== Leaf proteins of tetraploid Robinia pseudoacacia seedlings under 5% CO2 versus ambient air (1 to 301 of 603) ==

Potted two-year-old tetraploid black locust seedlings were kept for several days either in air or in 5% CO2, about 150 times the ambient level. Both groups were sprayed with water, as a control for parallel respiration-modulator treatments. At this concentration CO2 closes stomata, lowers photosynthesis and chlorophyll, and damages the leaves. Proteins were identified against related legume sequences, mainly Lotus japonicus, so names are taken from homologues.

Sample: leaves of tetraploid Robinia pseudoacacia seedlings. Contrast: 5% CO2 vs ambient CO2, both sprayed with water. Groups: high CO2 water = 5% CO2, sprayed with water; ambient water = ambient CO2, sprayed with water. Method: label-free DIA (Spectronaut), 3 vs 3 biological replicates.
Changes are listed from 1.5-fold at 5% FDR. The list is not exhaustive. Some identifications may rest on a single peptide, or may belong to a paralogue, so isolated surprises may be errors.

Of 1565 proteins tested, 303 were higher and 300 lower in “high CO2 water” than in “ambient water”.

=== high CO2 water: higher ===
I3SMS6 (Early light-induced protein): 210x, q=0.0003; I3S5I6 (Glyco_hydro_19_cat domain-containing protein): 34x, q=0.0005; I3T5Z7 (Ribosomal protein L37): 24x, q=0.0001; I3S7S7 (20 kDa chaperonin, chloroplastic): 16x, q=2e-05; XET (Xyloglucan:xyloglucosyl transferase) from Robinia pseudoacacia: 12x, q=9e-05; I3TAS9 (Light regulated Lir1): 11x, q=4e-05; I3T6Q8 (Peroxidase): 11x, q=0.002; I3S0F9 (Uncharacterized protein): 9.6x, q=0.04; I3S7K6 (Uncharacterized protein): 8.9x, q=0.003; I3SE14 (LRRNT_2 domain-containing protein): 8.4x, q=9e-05; I3T6C5 (DUF642 domain-containing protein): 8.4x, q=0.0004; I3T6E5 (Glutathione transferase): 8x, q=0.001; I3SEI5 (Mg-protoporphyrin IX chelatase): 7.8x, q=9e-05; RBCS (Ribulose bisphosphate carboxylase small subunit): 7.6x, q=0.003; I3T4E8 (TatD related DNase): 7.1x, q=0.0009; I3S530 (UDPGT domain-containing protein): 7.1x, q=0.0004; I3S0K6 (Seryl-tRNA synthetase): 7.1x, q=0.0007; I3SY55 (Phosphoglycerate kinase): 6.9x, q=0.008.
I3S1Z3 (RF_PROK_I domain-containing protein): 6.6x, q=0.002; I3SFS7 (Uncharacterized protein): 6.3x, q=0.002; I3T5M9 (Acetohydroxy-acid reductoisomerase): 6x, q=0.02; I3SJD4 (Xyloglucan endotransglucosylase/hydrolase): 6x, q=0.006; I3T082 (Small ribosomal subunit protein cS22): 6x, q=0.006; ADH1 (Alcohol dehydrogenase) from Acmispon dendroideus: 5.9x, q=0.01; I3T2Y8 (SOUL heme-binding protein): 5.9x, q=0.01; I3SN35 (AB hydrolase-1 domain-containing protein): 5.5x, q=0.002; gsh-px1 (Glutathione peroxidase): 5.4x, q=4e-05; I3SLC8 (Expansin-like A2): 5.3x, q=0.0004; I3SYP8 (RuBisCO large subunit-binding protein subunit alpha, chloroplastic): 5.2x, q=3e-05; I3SV41 (Ferritin): 5.1x, q=0.0005; I3SZB3 (GUN4 domain-containing protein): 5.1x, q=0.0009; I3T4M4 (SRP54-type proteins GTP-binding domain-containing protein): 5x, q=9e-05; I3SSU7 (UDP-glucose 4-epimerase): 5x, q=0.001; I3S8K4 (Mitochondrial import inner membrane translocase subunit): 5x, q=0.007; I3SE91 (BolA protein): 4.9x, q=0.02; I3S3W7 (Uncharacterized protein ycf23): 4.9x, q=0.01.
I3SH90 (Uncharacterized protein): 4.8x, q=0.0003; I3S5N5 (Glyco_hydro_18 domain-containing protein): 4.7x, q=0.0004; I3S182 (Thioredoxin domain-containing protein): 4.4x, q=0.0003; I3SYP3 (Uncharacterized protein): 4.3x, q=0.005; B2ZGM6 (Starch synthase V): 4.3x, q=0.005; rpl20 (50S ribosomal protein L20, chloroplastic) from Robinia pseudoacacia: 4.1x, q=0.0006; I3SR05 (NADH-ubiquinone reductase complex 1 MLRQ subunit): 4.1x, q=0.002; I3TAB6 (Small ribosomal subunit protein mS23): 4.1x, q=0.007; I3T2Z4 (RW1-like protein): 3.9x, q=0.009; I3SA50 (HMA domain-containing protein): 3.9x, q=0.001; I3SV78 (Uncharacterized protein): 3.9x, q=0.008; SrGLU3 ((1->3)-beta-glucan endohydrolase) from Sesbania rostrata: 3.9x, q=0.02; I3S803 (Phosphoglycerate mutase-like protein 1): 3.8x, q=0.003; I3S5C1 (Fe2OG dioxygenase domain-containing protein): 3.7x, q=0.002; I3ST39 (Ferritin): 3.6x, q=0.0002; I3S011 (ADH_zinc_N domain-containing protein): 3.6x, q=0.0002; I3SHS0 (Uncharacterized protein): 3.6x, q=0.0002; I3T5W5 (MORF/ORRM1/DAG-like MORF domain-containing protein): 3.5x, q=0.0007.
I3S928 (Ureidoglycolate hydrolase): 3.5x, q=0.003; I3T182 (SHSP domain-containing protein): 3.4x, q=0.008; I3SJ46 (Heparanase-like protein 3): 3.4x, q=0.04; I3SMD8 (Acetohydroxy-acid synthase small subunit): 3.4x, q=0.001; B2NK62 ((1->3)-beta-glucan endohydrolase): 3.3x, q=0.0006; I3SGE2 (tRNA-binding domain-containing protein): 3.3x, q=0.0003; I3SXA9 (Peptidase_M41 domain-containing protein): 3.3x, q=0.0001; I3SN01 (30S ribosomal protein 3, chloroplastic): 3.2x, q=0.0004; I3STL5 (Ubiquitin receptor RAD23): 3.2x, q=0.0005; I3SKZ9 ((1->3)-beta-glucan endohydrolase): 3.2x, q=0.0001; I3SJ10 (20 kDa chaperonin, chloroplastic): 3.1x, q=9e-05; I3SII4 (Protein TIC 40, chloroplastic): 3.1x, q=0.0001; I3SFR5 (Electron transfer flavoprotein subunit alpha): 3x, q=0.007; I3SG53 (Xyloglucan endotransglucosylase/hydrolase): 3x, q=0.0006; I3T6C7 (ATP phosphoribosyltransferase): 3x, q=0.01; I3T5L1 (SOUL heme-binding protein): 3x, q=0.0005; I3SZL4 (ornithine carbamoyltransferase): 2.9x, q=0.0004; I3SZR7 (Coproporphyrinogen oxidase): 2.8x, q=0.0003.
I3T6F9 (40S ribosomal protein S30): 2.8x, q=0.01; I3T8P4 (Phosphoglycerate kinase): 2.8x, q=0.0001; I3SC95 (MORF/ORRM1/DAG-like MORF domain-containing protein): 2.8x, q=0.0004; I3SUV2 (Rubredoxin-like domain-containing protein): 2.8x, q=0.04; I3SFX1 (Abhydrolase_3 domain-containing protein): 2.8x, q=0.01; rpl14 (50S ribosomal protein L14, chloroplastic) from Robinia pseudoacacia: 2.8x, q=0.0004; I3S8E7 (Ribosomal protein): 2.7x, q=0.0007; I3SBP6 (Riboflavin kinase): 2.7x, q=0.001; I3SNN4 (Aminotran_1_2 domain-containing protein): 2.7x, q=0.01; I3SC62 (L-dopachrome isomerase): 2.6x, q=0.002; I3STA6 (Inactive shikimate kinase like 1, chloroplastic): 2.6x, q=0.01; I3ST87 (Chorismate_bind domain-containing protein): 2.6x, q=0.0004; rps18 (Small ribosomal subunit protein bS18c): 2.6x, q=0.0005; I3SAM7 (Amidase domain-containing protein): 2.6x, q=0.0002; I3SFF9 (Uncharacterized protein): 2.6x, q=0.0002; I3SAE1 (CMP/dCMP-type deaminase domain-containing protein): 2.6x, q=0.02; I3SLH5 (Cysteine proteinase inhibitor): 2.5x, q=0.02; I3S9B7 (Ribosomal_S10 domain-containing protein): 2.5x, q=0.0003.
rps3 (30S ribosomal protein S3, chloroplastic) from Robinia pseudoacacia: 2.5x, q=0.0004; I3S7F3 (UMP pyrophosphorylase): 2.5x, q=0.0002; I3T4I7 (Chlororespiratory reduction 6): 2.5x, q=0.0004; I3S918 (Eukaryotic translation initiation factor 6): 2.5x, q=0.03; I3SGH2 (Lil3 protein): 2.5x, q=0.0002; I3SXK0 (DUF1338 domain-containing protein): 2.4x, q=0.0004; I3S696 (Large ribosomal subunit protein uL13c): 2.4x, q=0.0002; SQD1 (UDP-sulfoquinovose synthase): 2.4x, q=0.001; I3SP95 (Epimerase domain-containing protein): 2.4x, q=0.0002; I3S5I7 (Tryptophan synthase): 2.4x, q=0.0007; I3S2E8 (Trigger_N domain-containing protein): 2.4x, q=0.001; I3SBZ3 (50S ribosomal protein L35): 2.4x, q=0.003; I3STI1 (DUF3700 domain-containing protein): 2.4x, q=0.003; I3RZC7 (Expansin): 2.4x, q=0.001; I3T312 (RRM domain-containing protein): 2.4x, q=0.01; rps4 (30S ribosomal protein S4, chloroplastic) from Robinia pseudoacacia: 2.4x, q=0.0005; I3S153 (xylose isomerase): 2.4x, q=0.0004; I3T794 (Folate gamma-glutamyl hydrolase): 2.3x, q=0.005.
Q6XPU3 (Glutathione synthetase): 2.3x, q=0.002; I3SBA2 (Glutamine amidotransferase type-1 domain-containing protein): 2.3x, q=0.0005; I3SWT7 (Large ribosomal subunit protein bL17c): 2.3x, q=0.0006; I3SBL1 (RRM domain-containing protein): 2.3x, q=0.01; I3T6X7 (Uncharacterized protein): 2.3x, q=0.005; I3S518 (Ribosomal_L18e/L15P domain-containing protein): 2.3x, q=0.0003; I3SBH1 (Uncharacterized protein): 2.3x, q=0.007; I3SWQ6 (Histidinol dehydrogenase, chloroplastic): 2.3x, q=0.01; I3T0Y0 (Glutathione peroxidase): 2.3x, q=0.0003; I3SQW0 (WHY domain class transcription factor): 2.3x, q=0.0007; I3SDL0 (30S ribosomal protein S31, chloroplastic): 2.3x, q=0.0008; I3SAG9 (Large ribosomal subunit protein uL3c): 2.3x, q=0.0001; I3T3J4 (C-CAP/cofactor C-like domain-containing protein): 2.3x, q=0.02; rps7-A (Small ribosomal subunit protein uS7cz/uS7cy): 2.3x, q=0.0008; I3SGN7 (Ribosomal protein L3): 2.3x, q=0.0004; I3SZN0 (Plastocyanin-like domain-containing protein): 2.3x, q=0.02; I3SAR1 (Uncharacterized protein): 2.3x, q=0.002; I3S0I0 (EFG_C domain-containing protein): 2.3x, q=0.003.
rps11 (30S ribosomal protein S11, chloroplastic) from Robinia pseudoacacia: 2.2x, q=0.001; I3S0D1 (Uncharacterized protein): 2.2x, q=0.0007; I3S079 (Peroxidase): 2.2x, q=0.002; H2CSU6 (Isoprene synthase) from Robinia pseudoacacia: 2.2x, q=0.0002; I3S832 (Thioredoxin domain-containing protein): 2.2x, q=0.004; I3SL15 (uracil phosphoribosyltransferase): 2.2x, q=0.005.

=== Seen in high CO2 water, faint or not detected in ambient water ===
I3SHJ6 (PsbP domain-containing protein): 3/3 replicates; I3S306 (Bet_v_1 domain-containing protein): 3/3 replicates; I3SF35 (Rhodanese domain-containing protein): 3/3 replicates; I3SCT1 (Uncharacterized protein): 3/3 replicates; I3T8A0 (Glutamine synthetase): 3/3 replicates; I3T4C3 (Serine incorporator): 3/3 replicates; I3SR76 (Uncharacterized protein): 3/3 replicates; I3SUP2 (SHSP domain-containing protein): 3/3 replicates; GLB1-1 (Anaerobic nitrite reductase Glb1-1): 3/3 replicates; pme1 (Pectinesterase) from Sesbania rostrata: 3/3 replicates; I3S6B3 (RING-type domain-containing protein): 3/3 replicates; I3RZY9 (Alcohol dehydrogenase-like C-terminal domain-containing protein): 3/3 replicates; I3S0S6 (Ribulose bisphosphate carboxylase small subunit): 3/3 replicates; I3SS66 (NAD(P)H dehydrogenase (quinone)): 3/3 replicates; I3T7R4 (Chitinase): 3/3 replicates; I3T9D6 (Uncharacterized protein): 3/3 replicates; I3SIT2 (Thaumatin-like protein): 3/3 replicates; I3SDX7 (Urease accessory protein UreF): 3/3 replicates; Q9FUC8 (ATP synthase beta subunit): 3/3 replicates; rpoC1 (DNA-directed RNA polymerase subunit beta'): 3/3 replicates; I3SMJ5 (Defective in cullin neddylation protein): 3/3 replicates; psbC (Photosystem II CP43 reaction center protein) from Robinia pseudoacacia: 3/3 replicates.

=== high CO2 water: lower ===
B6S395 (Chalcone synthase) from Robinia pseudoacacia: 42x, q=9e-05; A0A291NHL3 (F3H): 40x, q=9e-05; A0A291NHK4 (Chalcone synthase): 23x, q=4e-05; A0A291NHL4 (Chalcone synthase): 19x, q=9e-05; A0A6H0EIT5 (Ribulose bisphosphate carboxylase large chain) from Sesbania grandiflora: 14x, q=3e-05; B6S390 (Phenylalanine ammonia-lyase) from Robinia pseudoacacia: 14x, q=0.0003; I3SM39 (Calnexin): 12x, q=0.0007; I3T5I2 (GRAM domain-containing protein): 11x, q=0.0003; I3SFL9 (Phytocyanin domain-containing protein): 8.8x, q=0.0008; I3SN06 (Chlorophyll a-b binding protein, chloroplastic): 8.7x, q=0.003; I3SHZ7 (UBX domain-containing protein): 8.6x, q=0.007; I3SN18 (AB hydrolase-1 domain-containing protein): 8.1x, q=0.0001; pi1 (Protease inhibitor) from Sesbania rostrata: 8x, q=0.0003; I3SSS7 (NADH dehydrogenase [ubiquinone] 1 alpha subcomplex subunit 6): 7.9x, q=0.0006; I3TAK4 (TatD related DNase): 7.5x, q=0.0008; A0A291NHK0 (ANS): 7.1x, q=0.0003; I3SXL3 (Bet_v_1 domain-containing protein): 7x, q=5e-05; I3SJK0 (NAD-dependent epimerase/dehydratase domain-containing protein): 6.9x, q=0.002; I3S4F2 (Bet_v_1 domain-containing protein): 6.7x, q=0.0002; I3SGC9 (O-methyltransferase domain-containing protein): 6.5x, q=0.004; I3S4B9 (Protein CHLORORESPIRATORY REDUCTION 7, chloroplastic): 5.7x, q=0.001; A0A3G1A3B4 (Ribulose bisphosphate carboxylase large chain): 5.5x, q=0.03; I3S0A1 (Gnk2-homologous domain-containing protein): 5.2x, q=0.002; I3T8V7 (Bet_v_1 domain-containing protein): 5x, q=0.01; rab1B (RAB1B): 4.8x, q=0.0004; A0A249Y5I1 (Ribulose bisphosphate carboxylase large chain) from Sesbania cannabina: 4.7x, q=0.005; I3SJD0 (caffeate O-methyltransferase): 4.7x, q=0.0004; I3S4J3 (HMA domain-containing protein): 4.6x, q=0.0005; I3SE78 (Adenosine kinase): 4.5x, q=0.0002; B9VJS9 (Starch synthase, chloroplastic/amyloplastic): 4.5x, q=0.0004.
I3SWY2 (aminodeoxychorismate lyase): 4.5x, q=0.0004; I3SS80 (Pribosyltran_N domain-containing protein): 4.4x, q=0.03; I3SD51 (Vesicle-fusing ATPase): 4.1x, q=0.0008; I3SVZ0 (caffeoyl-CoA O-methyltransferase): 4.1x, q=0.0003; I3SQ78 (S-adenosylmethionine synthase): 4.1x, q=0.0001; I3S0X4 (LigB domain-containing protein): 4.1x, q=0.006; I3SDR5 (Methyltransf_11 domain-containing protein): 4x, q=0.002; A0A411P2Y4 (Isoflavone reductase): 4x, q=0.004; I3SYP6 (S-adenosylmethionine transporter): 4x, q=0.0009; RAB11C (Ras-related protein Rab11C): 3.8x, q=0.002; I3S7Z8 (NAD-dependent epimerase/dehydratase domain-containing protein): 3.8x, q=0.004; I3T4G7 (Uncharacterized protein): 3.8x, q=0.004; I3SCH0 (Pectate_lyase_3 domain-containing protein): 3.7x, q=0.006; I3SJI4 (Uncharacterized protein): 3.6x, q=0.0004; I3SVG7 (3-hydroxyisobutyryl-CoA hydrolase): 3.6x, q=0.0006; I3T0F9 (Peptide-methionine (R)-S-oxide reductase): 3.6x, q=0.01; I3RZP2 (Cytochrome b5 heme-binding domain-containing protein): 3.6x, q=0.002; I3SYA8 (PMR5N domain-containing protein): 3.5x, q=0.001; MOT1 (Molybdate transporter 1): 3.5x, q=0.002; rbcL (Ribulose bisphosphate carboxylase large chain) from Gliricidia sepium: 3.4x, q=0.0008; I3T7D8 (glutathione transferase): 3.4x, q=0.0004; I3SZF6 (Acid phosphatase): 3.4x, q=0.005; I3S1K1 (ATP synthase subunit O, mitochondrial): 3.3x, q=0.005; I3SUK1 (cobW domain-containing protein): 3.3x, q=0.0002; I3T3V9 (WD_REPEATS_REGION domain-containing protein): 3.3x, q=0.02; I3SJL2 (Secretory carrier-associated membrane protein): 3.2x, q=0.0009; I3SXY8 (ESCRT-II complex subunit VPS25): 3.2x, q=0.0007; I3SD10 (Uncharacterized protein): 3.2x, q=0.04; I3S034 (S-adenosylmethionine synthetase N-terminal domain-containing protein): 3.2x, q=0.0006; I3SIE2 (TYR_PHOSPHATASE_2 domain-containing protein): 3.1x, q=0.007.
DGD2 (Digalactosyldiacylglycerol synthase 2, chloroplastic): 3.1x, q=0.002; I3SWG0 (Biotin carboxyl carrier protein of acetyl-CoA carboxylase): 3.1x, q=0.002; I3T6V6 (Aldo_ket_red domain-containing protein): 3.1x, q=0.002; I3S708 (AD domain-containing protein): 3x, q=0.004; I3T6C4 (SSXT domain-containing protein): 3x, q=0.002; I3SXD3 (DUF3700 domain-containing protein): 3x, q=0.003; Q41160 (Putative bark agglutinin LECRPA3) from Robinia pseudoacacia: 3x, q=0.003; I3SQ48 (Malic_M domain-containing protein): 2.9x, q=0.0003; I3SRV1 (Glucose-6-phosphate 1-dehydrogenase): 2.9x, q=0.0006; I3TA62 (ER membrane protein complex subunit 4): 2.9x, q=0.006; I3SMX7 (Epimerase domain-containing protein): 2.9x, q=0.0002; I3T383 (Fe2OG dioxygenase domain-containing protein): 2.9x, q=0.007; I3T3I0 (Peptidase C14 caspase domain-containing protein): 2.9x, q=0.003; I3SI74 (PGR5-like protein 1A, chloroplastic): 2.9x, q=0.0007; I3SIQ8 (40S ribosomal protein S8): 2.9x, q=0.0004; I3S7C6 (Non-specific lipid-transfer protein): 2.9x, q=0.001; A0A023ULC2 (Sieve element occlusion by forisomes 1): 2.8x, q=0.03; I3T2R1 (eRF1_1 domain-containing protein): 2.8x, q=0.009; I3SNQ4 (Endoplasmic reticulum transmembrane protein): 2.8x, q=0.006; I3SD49 (Calnexin homolog): 2.7x, q=0.02; psbD (Photosystem II D2 protein): 2.7x, q=0.004; B2CP02 (Starch synthase, chloroplastic/amyloplastic): 2.7x, q=0.0009; I3S9M2 (Cytochrome b5 heme-binding domain-containing protein): 2.6x, q=0.0004; I3SG02 (Uncharacterized protein): 2.6x, q=0.002; cbl1 (Calcium binding protein) from Sesbania rostrata: 2.6x, q=0.0003; I3RZJ6 (Epimerase domain-containing protein): 2.6x, q=0.02; SAMS (S-adenosylmethionine synthase) from Robinia pseudoacacia: 2.6x, q=0.001; I3SU98 (Cytochrome b559 subunit alpha): 2.6x, q=0.01; I3T7A4 (SEO_C domain-containing protein): 2.6x, q=0.007; I3SVM0 (Dolichyl-diphosphooligosaccharide--protein glycotransferase): 2.6x, q=0.001.
psbA (PsbA) from Sesbania punicea: 2.6x, q=0.002; I3SVY0 (Calcineurin B-like protein): 2.6x, q=0.02; I3STD3 (Chalcone-flavonone isomerase family protein): 2.6x, q=0.0007; rab1X (RAB1X): 2.5x, q=0.01; I3SE04 (Mannan endo-1,4-beta-mannosidase): 2.5x, q=0.0004; I3SXB3 (CN hydrolase domain-containing protein): 2.5x, q=0.002; I3SBP9 (NAD(P)H dehydrogenase (quinone)): 2.5x, q=0.002; A0A291NHL2 (Chalcone-flavonone isomerase family protein): 2.5x, q=0.0003; I3SYH6 (Uncharacterized protein): 2.5x, q=0.0009; I3T8U7 (PKS_ER domain-containing protein): 2.5x, q=0.0005; I3S006 (DnaJ_C domain-containing protein): 2.5x, q=0.02; I3S0X1 (PRKCSH domain-containing protein): 2.5x, q=0.02; I3SB42 (RRM domain-containing protein): 2.5x, q=0.004; I3S6V4 (Target of rapamycin complex subunit LST8): 2.4x, q=0.006; I3S0G2 (Formamidase): 2.4x, q=0.0004; I3T8K1 (Protein transport protein Sec61 subunit beta): 2.4x, q=0.008; I3T0P3 (Lactoylglutathione lyase): 2.4x, q=0.0005; I3SIG7 (UMP-CMP kinase): 2.4x, q=0.003; I3T701 (Nitronate monooxygenase domain-containing protein): 2.4x, q=0.005; I3S3R7 (GDSL esterase/lipase EXL3): 2.4x, q=0.0005; I3S416 (S5A_REDUCTASE domain-containing protein): 2.4x, q=0.009; I3SLN5 (Mitochondrial fission 1 protein): 2.4x, q=0.03; I3T644 (Thioredoxin domain-containing protein): 2.4x, q=0.005; I3T9L1 (Uncharacterized protein): 2.4x, q=0.006; I3SB06 (glutathione transferase): 2.3x, q=0.01; I3S2R9 (Reticulon-like protein): 2.3x, q=0.007; I3SS87 (Short-chain dehydrogenase TIC 32, chloroplastic): 2.3x, q=0.0004; RAB11E (Ras-related protein Rab11E): 2.3x, q=0.01; I3S8A6 (Trafficking protein particle complex subunit): 2.3x, q=0.006; I3SBE3 (Gp_dh_C domain-containing protein): 2.3x, q=0.0004.
I3S1N2 (t-SNARE coiled-coil homology domain-containing protein): 2.3x, q=0.002; SrGLU6 ((1->3)-beta-glucan endohydrolase) from Sesbania rostrata: 2.3x, q=0.008; Q40203 (RAB1C): 2.3x, q=0.002; I3SVR2 (Quinolinate synthase): 2.2x, q=0.02; I3S077 (GST C-terminal domain-containing protein): 2.2x, q=0.0004; I3S107 (ADP-ribosylation factor-like protein 8A): 2.2x, q=0.0005; I3SMJ9 (Clp R domain-containing protein): 2.2x, q=0.002; AAT (Aspartate aminotransferase): 2.2x, q=0.0004; I3T9M5 (PsbP domain-containing protein): 2.2x, q=0.001; I3T321 (14_3_3 domain-containing protein): 2.2x, q=0.0009; I3SA17 (Short-chain dehydrogenase/reductase): 2.1x, q=0.001; I3SCE0 (Dihydrothymine dehydrogenase): 2.1x, q=0.0005.

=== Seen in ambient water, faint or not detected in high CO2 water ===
I3T4E2 (RRM domain-containing protein): 3/3 replicates; I3S2X5 (DLH domain-containing protein): 3/3 replicates; LjPAL8 (Phenylalanine ammonia-lyase): 3/3 replicates; ndhJ (NAD(P)H-quinone oxidoreductase subunit J, chloroplastic): 3/3 replicates; I3S501 (MPN domain-containing protein): 3/3 replicates; I3T708 (Peroxidase): 3/3 replicates; I3S7N1 (AB hydrolase-1 domain-containing protein): 3/3 replicates; I3RZV7 (NIF system FeS cluster assembly NifU C-terminal domain-containing protein): 3/3 replicates; I3ST66 (Uncoupling protein): 3/3 replicates; I3STS5 (M20_dimer domain-containing protein): 3/3 replicates; CM0545.410.nc (CM0545.410.nc protein): 3/3 replicates; I3T3Q3 (NAD(P)-bd_dom domain-containing protein): 3/3 replicates; I3T9F4 (GST N-terminal domain-containing protein): 3/3 replicates; C6ZKJ1 (ELF4-like protein): 3/3 replicates.
I3SZ73 (Prolyl 4-hydroxylase alpha subunit domain-containing protein): 3/3 replicates.

An early light-induced protein, a photoprotective chlorophyll-binding protein of stressed chloroplasts, rises about 200-fold. Several flavonoid and anthocyanin pathway enzymes fall sharply, including chalcone synthases, flavanone 3-hydroxylase, phenylalanine ammonia-lyase and anthocyanidin synthase. The treated leaves were visibly injured, so some changes may reflect tissue damage rather than a specific CO2 response.